**Homo sapiens ECM2, Extracellular matrix protein 2**

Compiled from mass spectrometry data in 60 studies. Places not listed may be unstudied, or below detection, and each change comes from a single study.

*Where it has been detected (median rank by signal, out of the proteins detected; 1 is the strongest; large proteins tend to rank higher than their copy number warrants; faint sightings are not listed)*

dentin — rank 33 of 120 (1 study)
meninges — rank 260 of 3100 (1 study)
inner annulus fibrosus — rank 200 of 970 (1 study)
articular cartilage — rank 420 of 3800 (2 studies, 380 to 470)
NP/inner annulus fibrosus — rank 220 of 990 (1 study)
nucleus pulposus — rank 230 of 830 (1 study)
outer annulus fibrosus — rank 330 of 1500 (1 study)
cerebrospinal fluid — rank 300 of 860 (23 studies, middle half 270 to 410)
carotid atherosclerotic plaque — rank 920 of 4400 (1 study)
skull bone marrow — rank 1100 of 4300 (1 study)
carotid artery — rank 980 of 2200 (1 study)
skull — rank 1500 of 4200 (2 studies, 760 to 2300)
sonicate fluid — rank 1500 of 2700 (1 study)
trigeminal ganglion — rank 1400 of 2300 (1 study)
mitral valve — rank 1700 of 3000 (1 study)
aortic valve — rank 2100 of 3800 (1 study)
pelvis bone marrow — rank 2600 of 5500 (1 study)
high-grade glioma — rank 2700 of 4600 (1 study)
synovial membrane — rank 3500 of 7000 (1 study)
subcutaneous adipose tissue — rank 3000 of 4800 (2 studies, 2200 to 3800)
craniopharyngioma — rank 3400 of 5300 (1 study)
ovarian tumor — rank 4100 of 6400 (1 study)
pancreatic tumor — rank 4800 of 8200 (2 studies, 4600 to 4900)
thoracic aorta — rank 4400 of 6800 (1 study)
valve interstitial cells — rank 5200 of 7600 (1 study)

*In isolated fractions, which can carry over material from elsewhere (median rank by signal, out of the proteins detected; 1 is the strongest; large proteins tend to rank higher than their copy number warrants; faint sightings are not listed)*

cerebrospinal fluid, extracellular vesicles — rank 110 of 1300 (1 study)
cerebrospinal fluid, bead-enriched fraction — rank 170 of 880 (1 study)
stem cells from human exfoliated deciduous teeth, culture medium — rank 370 of 2100 (1 study)
blood plasma, extracellular vesicles — rank 260 of 930 (1 study)
adipocytes, culture medium — rank 400 of 1600 (1 study)
blood plasma, depleted of abundant proteins — rank 520 of 2600 (2 studies, 470 to 570)
iPSC-derived astrocytes, culture medium — rank 620 of 3100 (1 study)
ASC52telo cells, extracellular vesicles — rank 760 of 3700 (1 study)

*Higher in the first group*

ITM2B knockdown vs control, in migrasomes purified from human 786-O renal carcinoma cells: 2.3× (n=3)
day 60 vs day 5 of maturation, cTnC D65A mutant, in human iPSC-derived cardiomyocytes: quantified only in D65A day 60 flat (n=3)

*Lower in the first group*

term vs second trimester gestation, in extracellular vesicles isolated from human amniotic fluid: 3× (n=6)
CHIR99021 vs untreated, in concentrated conditioned medium of human bone marrow-derived multipotent stromal cells cultured in serum-free medium: 2.4× (n=4)
CHIR99021 plus IFN-gamma vs untreated, in concentrated conditioned medium of human bone marrow-derived multipotent stromal cells cultured in serum-free medium: 2.4× (n=4)
CHIR99021 plus IFN-gamma vs IFN-gamma alone, in concentrated conditioned medium of human bone marrow-derived multipotent stromal cells cultured in serum-free medium: 2.3× (n=4)
serum-free substitute vs fetal bovine serum at seeding, 2 weeks culture, in 3D spheroids of primary human hepatocytes: quantified only in FBS week 2 (n=4)
hepatocellular carcinoma vs intrahepatic cholangiocarcinoma on normal liver, in fresh-frozen tumour tissue from patients with liver or bile duct cancers: 3.6× (n=6)
rosiglitazone vs DMSO (8 days), in in vitro differentiated human SGBS adipocytes: 2.1× (n=3)
10 µM TBBPA vs DMSO (8 days), in in vitro differentiated human SGBS adipocytes: quantified only in DMSO 8 days (n=4)
10 µM TBBPS vs DMSO (8 days), in in vitro differentiated human SGBS adipocytes: 1.9× (n=4)
10 µM TCBPA vs DMSO (8 days), in in vitro differentiated human SGBS adipocytes: 2.7× (n=4)
10 µM TCBPS vs DMSO (8 days), in in vitro differentiated human SGBS adipocytes: 1.7× (n=4)
periprosthetic joint infection vs non-infectious arthroplasty failure, in sonicate fluid from arthroplasty components removed at revision surgery from people: 2.6× (n=24)

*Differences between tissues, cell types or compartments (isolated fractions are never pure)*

extracellular vesicles vs input CSF, in Homo sapiens cerebrospinal fluid: 6.5× higher (n=2, technical repeats)
subacromial bursa vs supraspinatus tendon, in Homo sapiens: 2.6× lower (n=7)